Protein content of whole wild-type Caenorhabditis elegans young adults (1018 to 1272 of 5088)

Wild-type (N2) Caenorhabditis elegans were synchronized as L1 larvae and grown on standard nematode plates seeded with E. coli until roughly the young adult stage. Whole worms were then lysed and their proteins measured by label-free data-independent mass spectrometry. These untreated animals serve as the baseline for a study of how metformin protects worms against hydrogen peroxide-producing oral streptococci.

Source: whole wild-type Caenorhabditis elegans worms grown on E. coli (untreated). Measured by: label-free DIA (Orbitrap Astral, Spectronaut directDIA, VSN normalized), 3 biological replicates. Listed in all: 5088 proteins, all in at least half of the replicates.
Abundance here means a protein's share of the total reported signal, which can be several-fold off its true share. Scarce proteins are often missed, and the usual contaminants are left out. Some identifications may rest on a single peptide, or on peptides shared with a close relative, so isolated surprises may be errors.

• CELE_E04F6.9 Periplasmic protein; 120 ppm
• let-92 Serine/threonine-protein phosphatase 2A catalytic subunit; 110 ppm
• K11H3.3 Putative tricarboxylate transport protein, mitochondrial; 110 ppm
• CELE_ZC373.2 Secreted protein; 110 ppm
• unc-89 Muscle M-line assembly protein unc-89; 110 ppm
• cytb-5.1 Cytochrome b5 heme-binding domain-containing protein; 110 ppm
• eif-3.H Eukaryotic translation initiation factor 3 subunit H; 110 ppm
• C07A12.7 TOM1-like protein 2; 110 ppm
• atln-1 GB1/RHD3-type G domain-containing protein; 110 ppm
• djr-1.1 Glutathione-independent glyoxalase DJR-1.1; 110 ppm
• got-2.1 Aspartate aminotransferase; 110 ppm
• CELE_R02F2.9 Large ribosomal subunit protein mL62; 110 ppm
• aagr-4 Glycoside hydrolase family 31 N-terminal domain-containing protein; 110 ppm
• CELE_T04H1.5 G patch domain-containing protein 11; 110 ppm
• CELE_K06G5.1 VWFA domain-containing protein; 110 ppm
• sec-24.1 Protein transport protein Sec24C; 110 ppm
• rab-6.2 Ras-related protein rab-6.2; 110 ppm
• kin-19 Casein kinase I isoform alpha; 110 ppm
• pah-1 Phenylalanine-4-hydroxylase; 110 ppm
• sec-23 Protein transport protein SEC23; 110 ppm
• fln-2 Calponin-homology (CH) domain-containing protein; 110 ppm
• frm-1 Moesin/ezrin/radixin homolog 1; 110 ppm
• CELE_Y56A3A.7 Homeobox protein cut-like; 110 ppm
• dhs-3 Protein dhs-3; 110 ppm
• rab-5 small monomeric GTPase; 110 ppm
• hsp-12.1 Heat-shock protein 12.1; 110 ppm
• ech-5 Enoyl-CoA hydratase, mitochondrial; 110 ppm
• tba-4 Tubulin alpha chain; 110 ppm
• alh-7 Aldehyde dehydrogenase domain-containing protein; 110 ppm
• npp-20 Protein SEC13 homolog; 110 ppm
• math-33 Ubiquitin carboxyl-terminal hydrolase 7; 110 ppm
• cpi-1 Cystatin cpi-1; 110 ppm
• CELE_T04A8.7 1,4-alpha-glucan branching enzyme; 110 ppm
• C53H9.2 Large subunit GTPase 1 homolog; 110 ppm
• R12E2.11 Orotate phosphoribosyltransferase; 110 ppm
• ech-7 Enoyl-CoA hydratase, mitochondrial; 110 ppm
• srrt-1 Serrate RNA effector molecule homolog; 110 ppm
• prp-19 Pre-mRNA-processing factor 19; 110 ppm
• mlp-1 LIM zinc-binding domain-containing protein; 110 ppm
• C48E7.1 Uncharacterized protein; 110 ppm
• cpr-9 Peptidase C1A papain C-terminal domain-containing protein; 110 ppm
• CELE_T03F1.11 EF-hand domain-containing protein; 110 ppm
• tnt-3 TropoNin T; 110 ppm
• swsn-6 Actin-related protein 4; 110 ppm
• cisd-3.2 Iron-binding zinc finger CDGSH type domain-containing protein; 110 ppm
• haly-1 Histidine ammonia-lyase; 110 ppm
• wars-1 tryptophan--tRNA ligase; 110 ppm
• mrrf-1 Ribosome-recycling factor, mitochondrial; 110 ppm
• ppm-1.A Protein phosphatase ppm-1.A; 110 ppm
• CELE_ZK813.1 FIP (Fungus-Induced Protein) Related; 110 ppm
• nog-1 Nucleolar GTP-binding protein 1; 110 ppm
• eif-2beta Eukaryotic translation initiation factor 2 subunit 2; 110 ppm
• apb-1 AP complex subunit beta; 110 ppm
• eftu-2 Tr-type G domain-containing protein; 110 ppm
• CELE_W09C5.1 Ribosome biogenesis protein NSA2 homolog; 110 ppm
• mcm-4 DNA replication licensing factor mcm-4; 110 ppm
• prp-8 Pre-mRNA-splicing factor 8 homolog; 110 ppm
• mog-2 Probable U2 small nuclear ribonucleoprotein A'; 110 ppm
• skr-7 Skp1-related protein; 110 ppm
• let-805 Fibronectin type-III domain-containing protein; 110 ppm
• perm-2 Secreted protein; 110 ppm
• ttr-59 Transthyretin-like family protein; 110 ppm
• klc-2 Kinesin light chain; 110 ppm
• hcp-1 HoloCentric chromosome binding Protein; 110 ppm
• fubl-1 K Homology domain-containing protein; 110 ppm
• ubc-9 SUMO-conjugating enzyme UBC9; 110 ppm
• CELE_Y18D10A.11 Dynein regulatory complex subunit 4; 110 ppm
• drp-1 Dynamin-1-like protein drp-1; 110 ppm
• cytb-5.2 Cytochrome b5 heme-binding domain-containing protein; 110 ppm
• nst-1 Guanine nucleotide-binding protein-like 3 homolog; 110 ppm
• ima-2 Importin subunit alpha-2; 110 ppm
• T27F2.1 Uncharacterized protein T27F2.1; 110 ppm
• tomm-70 Mitochondrial import receptor subunit tomm-70; 110 ppm
• CELE_F17A9.4 NADH:flavin oxidoreductase/NADH oxidase N-terminal domain-containing protein; 100 ppm
• nid-1 Nidogen; 100 ppm
• trap-2 Translocon-associated protein subunit beta; 100 ppm
• alh-2 Aldehyde dehydrogenase domain-containing protein; 100 ppm
• pfkb-1.1 6-phosphofructo-2-kinase domain-containing protein; 100 ppm
• acs-5 Long-chain-fatty-acid--CoA ligase; 100 ppm
• har-1 Hemiasterlin resistant protein 1; 100 ppm
• urm-1 Ubiquitin-related modifier 1 homolog; 100 ppm
• unc-85 Probable histone chaperone asf-1; 100 ppm
• gcn-1 TOG domain-containing protein; 100 ppm
• pmt-1 Phosphoethanolamine N-methyltransferase 1; 100 ppm
• nasp-1 Protein NASP homolog 1; 100 ppm
• grwd-1 Glutamate-rich WD repeat-containing protein 1; 100 ppm
• ddp-1 Mitochondrial import inner membrane translocase subunit Tim8; 100 ppm
• ccar-1 SAP domain-containing protein; 100 ppm
• fip-5 Fungus-Induced Protein; 100 ppm
• ttr-35 Transthyretin-like family protein; 100 ppm
• sup-26 RRM domain-containing protein; 100 ppm
• ppw-2 Piwi domain-containing protein; 100 ppm
• pms-2 Mismatch repair endonuclease PMS2; 100 ppm
• T19H12.2 Acidic leucine-rich nuclear phosphoprotein 32-related protein 2; 100 ppm
• R151.8A R151.8A protein; 100 ppm
• bag-1 BAG family molecular chaperone regulator 1; 100 ppm
• ctsa-1.2 Serine carboxypeptidase ctsa-1.2; 100 ppm
• col-101 Nematode cuticle collagen N-terminal domain-containing protein; 100 ppm, detected in 2 of 3
• wdr-5.1 WD repeat-containing protein wdr-5.1; 100 ppm
• ZK512.7 Uncharacterized protein ZK512.7; 100 ppm
• snr-2 Probable small nuclear ribonucleoprotein-associated protein B; 100 ppm
• gln-5 glutamine synthetase; 100 ppm
• glh-4 ATP-dependent RNA helicase glh-4; 100 ppm
• arl-8 ADP-ribosylation factor-like protein 8B; 100 ppm
• C39D10.7 Chitin-binding type-2 domain-containing protein; 100 ppm
• vha-5 V-type proton ATPase 116 kDa subunit a 2; 100 ppm
• gst-6 Probable glutathione S-transferase 6; 100 ppm
• rsl-24D1 Probable ribosome biogenesis protein RLP24; 100 ppm
• CELE_F53H4.6 DNA repair and recombination protein RAD54-like; 100 ppm
• dhs-13 DeHydrogenases, Short chain; 99 ppm
• npp-1 Nucleoporin Nup54 alpha-helical domain-containing protein; 99 ppm
• idhg-2 Isocitrate dehydrogenase; 99 ppm
• CELE_F53F4.11 Ribosomal L1 domain-containing protein; 99 ppm
• dyrb-1 Dynein light chain roadblock; 99 ppm
• F53E10.6 RRP15-like protein; 99 ppm
• eif-1.a Eukaryotic translation initiation factor 4C; 99 ppm
• rpa-2 Replication protein A C-terminal domain-containing protein; 99 ppm
• glrx-5 Glutaredoxin domain-containing protein; 99 ppm
• snap-1 Alpha-soluble NSF attachment protein; 99 ppm
• ubxn-2 UBX domain-containing protein 2; 98 ppm
• ZK673.2 Probable adenylate kinase isoenzyme ZK673.2; 98 ppm
• C37C3.2 Eukaryotic translation initiation factor 5; 98 ppm
• C29F7.3 UMP-CMP kinase 1; 98 ppm
• myo-5 MYOsin heavy chain structural genes; 98 ppm
• arx-6 Probable actin-related protein 2/3 complex subunit 4; 98 ppm
• dli-1 Dynein light intermediate chain; 98 ppm
• CELE_F57G4.10 DUF38 domain-containing protein; 98 ppm
• snr-7 Probable small nuclear ribonucleoprotein G; 98 ppm
• semo-1 Methanethiol oxidase; 98 ppm
• tbb-4 Tubulin beta-4 chain; 98 ppm
• ppw-1 Piwi domain-containing protein; 98 ppm
• asg-1 Probable ATP synthase subunit g 1, mitochondrial; 98 ppm
• mppa-1 Mitochondrial-processing peptidase subunit alpha; 98 ppm
• ngp-1 Nucleolar GTP-binding protein 2; 98 ppm
• F44E2.8 Uncharacterized protein F44E2.8; 98 ppm
• bub-3 Mitotic checkpoint protein bub-3; 97 ppm
• clec-91 C-type lectin domain-containing protein 91; 97 ppm
• pqn-32 Domain of unknown function DB domain-containing protein; 97 ppm, detected in 2 of 3
• CELE_F35G12.12 26S proteasome non-ATPase regulatory subunit 5; 97 ppm
• mpst-3 Rhodanese domain-containing protein; 97 ppm
• dig-1 Mesocentin; 97 ppm
• CELE_F21D5.7 Signal recognition particle 54 kDa protein; 96 ppm
• rpl-36A Large ribosomal subunit protein eL42; 96 ppm
• nspg-10 Secreted protein; 96 ppm
• zip-3 Transcription factor zip-3; 96 ppm
• vwa-8 VWFA domain-containing protein; 96 ppm
• gyg-2 glycogenin glucosyltransferase; 96 ppm
• srh-30 Serpentine Receptor, class T; 96 ppm
• smc-3 Structural maintenance of chromosomes protein 3; 96 ppm
• ifd-1 Intermediate filament protein ifd-1; 95 ppm
• idh-2 Isocitrate dehydrogenase; 95 ppm
• arf-1 ADP-ribosylation factor 1-like 2; 95 ppm
• hda-1 Histone deacetylase 1; 95 ppm
• mrpl-15 Large ribosomal subunit protein uL15m; 95 ppm
• nkb-1 Sodium/potassium-transporting ATPase subunit beta-1; 95 ppm
• dhs-6 Hydroxysteroid dehydrogenase-like protein 2; 95 ppm
• tax-6 Serine/threonine-protein phosphatase 2B catalytic subunit; 95 ppm
• CELE_Y53G8AR.9 C3H1-type domain-containing protein; 95 ppm
• C11D2.7 PUA domain-containing protein; 95 ppm
• CELE_F42C5.9 PH domain-containing protein; 95 ppm
• lec-9 Galectin; 94 ppm
• mrps-5 Small ribosomal subunit protein uS5m; 94 ppm
• hpo-34 ZM domain-containing protein; 94 ppm
• cfim-1 Cleavage and polyadenylation specificity factor subunit 5; 94 ppm
• Y54E10A.10 Ribosome production factor 2 homolog; 94 ppm
• aak-1 5'-AMP-activated protein kinase catalytic subunit alpha-1; 94 ppm
• CELE_T25G3.1 DUF4604 domain-containing protein; 94 ppm
• usp-4 Ubiquitin carboxyl-terminal hydrolase; 94 ppm
• gad-3 Probable aldehyde oxidase gad-3; 93 ppm
• rae-1 mRNA export factor rae-1; 93 ppm
• glrx-3 Glutaredoxin 3; 93 ppm
• tsfm-1 Elongation factor Ts, mitochondrial; 93 ppm
• CELE_Y14H12B.1 C2H2-type domain-containing protein; 93 ppm
• cysl-2 Bifunctional L-3-cyanoalanine synthase/cysteine synthase; 93 ppm
• hsp-17 SHSP domain-containing protein; 93 ppm
• spat-2 Protein lilliputian; 93 ppm
• spt-4 Transcription elongation factor SPT4; 92 ppm
• CELE_F23B12.4 ShKT domain-containing protein; 92 ppm
• elb-1 RNA polymerase II transcription factor SIII p18 subunit; 92 ppm
• lis-1 Lissencephaly-1 homolog; 92 ppm
• edc-4 FHA domain-containing protein; 92 ppm
• twf-2 ADF-H domain-containing protein; 92 ppm
• prx-14 Peroxisomal membrane protein PEX14; 92 ppm
• F40F8.1 UMP-CMP kinase 2; 92 ppm
• mrpl-54 Large ribosomal subunit protein mL54; 91 ppm
• agxt-1 Alanine--glyoxylate aminotransferase; 91 ppm
• msp-77 Major sperm protein 77/79; 91 ppm
• rbm-3.2 RRM domain-containing protein; 91 ppm
• istr-1 IST1 homolog; 91 ppm
• rde-12 DEAD-box ATP-dependent RNA helicase rde-12; 91 ppm
• cbl-1 cystathionine gamma-lyase; 91 ppm
• misc-1 Mitochondrial 2-oxoglutarate/malate carrier protein; 91 ppm
• ZC262.2 Uncharacterized protein ZC262.2; 91 ppm
• K12H4.5 Uncharacterized protein K12H4.5; 91 ppm
• fnta-1 Protein farnesyltransferase/geranylgeranyltransferase type-1 subunit alpha; 90 ppm
• dsc-4 Microsomal triglyceride transfer protein homolog; 90 ppm
• rpac-40 DNA-directed RNA polymerase RpoA/D/Rpb3-type domain-containing protein; 90 ppm
• ttr-51 Transthyretin-like family protein; 90 ppm
• ZK1320.3 Uncharacterized protein ZK1320.3; 90 ppm
• srpa-72 Signal recognition particle subunit SRP72; 90 ppm
• rml-5 NAD(P)-binding domain-containing protein; 90 ppm
• maph-1.3 Microtubule-associated protein futsch; 90 ppm
• dad-1 Dolichyl-diphosphooligosaccharide--protein glycosyltransferase subunit dad-1; 90 ppm
• fubl-2 K Homology domain-containing protein; 90 ppm
• ppm-2 Probable protein phosphatase 2C T23F11.1; 89 ppm
• ech-4 ACB domain-containing protein; 89 ppm
• cysl-4 Cysteine synthase; 89 ppm
• psme-3 Proteasome activator complex subunit 3; 89 ppm
• tag-273 LIM zinc-binding domain-containing protein; 89 ppm
• CELE_W07E11.1 glutamate synthase (NADH); 89 ppm
• CELE_F48C1.6 OCIA domain-containing protein; 89 ppm
• Y43F8C.13 Nucleoside hydrolase; 89 ppm
• htz-1 Histone H2A.V; 89 ppm
• C14B9.2 Probable protein disulfide-isomerase A4; 89 ppm
• ogdh-2 Probable 2-oxoadipate dehydrogenase complex component E1 homolog; 89 ppm
• dhgd-1 D-2-hydroxyglutarate dehydrogenase, mitochondrial; 88 ppm
• eif-3.L Eukaryotic translation initiation factor 3 subunit L; 88 ppm
• tufm-2 Elongation factor Tu, mitochondrial; 88 ppm
• C23H5.8 Reelin domain-containing protein; 88 ppm
• Y62E10A.11 Putative guanine nucleotide exchange factor MSS4 homolog; 88 ppm
• CELE_Y10G11A.1 5'-nucleotidase; 88 ppm
• F07F6.4 Uncharacterized protein F07F6.4; 88 ppm
• msp-152 Major sperm protein 152; 88 ppm
• tmed-4 Transmembrane emp24 domain-containing protein eca; 88 ppm
• mrpl-1 39S ribosomal protein L1, mitochondrial; 88 ppm
• cpr-5 Cathepsin B-like cysteine proteinase 5; 87 ppm
• irg-8 CUB_2 domain-containing protein; 87 ppm
• mrpl-44 Large ribosomal subunit protein mL44; 87 ppm
• B0035.15 Uncharacterized protein B0035.15; 87 ppm
• arrd-25 Arrestin C-terminal-like domain-containing protein; 87 ppm
• nxf-1 Nuclear RNA export factor 1; 87 ppm
• cif-1 COP9/Signalosome and eIF3 complex-shared subunit 1; 87 ppm
• alh-13 Probable delta-1-pyrroline-5-carboxylate synthase; 86 ppm
• ain-1 ALG-1 INteracting protein; 86 ppm
• pgl-3 Guanyl-specific ribonuclease pgl-3; 86 ppm
• tomm-22 Mitochondrial import receptor subunit TOM22 homolog; 86 ppm
• mrpl-40 Large ribosomal subunit protein mL40; 86 ppm
• dab-1 PID domain-containing protein; 86 ppm
• ykt-6 YKT6 (Yeast v-SNARE) homolog; 86 ppm
• repo-1 Matrin-type domain-containing protein; 86 ppm
• CELE_F39H2.3 Aminomethyltransferase folate-binding domain-containing protein; 86 ppm
• ttc-4 Cns1/TTC4 wheel domain-containing protein; 86 ppm
• ubxn-3 UBX domain-containing protein 3; 86 ppm
• F52B11.2 Probable phosphomannomutase; 85 ppm
• spd-5 Spindle-defective protein 5; 85 ppm
• uggt-1 UDP-Glucose Glycoprotein glucosylTransferase; 85 ppm
• B0228.7 S-methyl-5'-thioadenosine phosphorylase; 85 ppm
• mpst-1 Putative thiosulfate sulfurtransferase mpst-1; 84 ppm
• spt-16 FACT complex subunit spt-16; 84 ppm
• CELE_F13A7.7 Ubiquitin-like protease family profile domain-containing protein; 84 ppm
• CELE_Y38E10A.22 Armadillo-type protein; 84 ppm
• pafo-1 RNA polymerase II-associated factor 1 homolog; 84 ppm
• tyms-1 Thymidylate synthase; 84 ppm
• mrps-22 Mitochondrial Ribosomal Protein, Small; 84 ppm
• fkb-1 peptidylprolyl isomerase; 84 ppm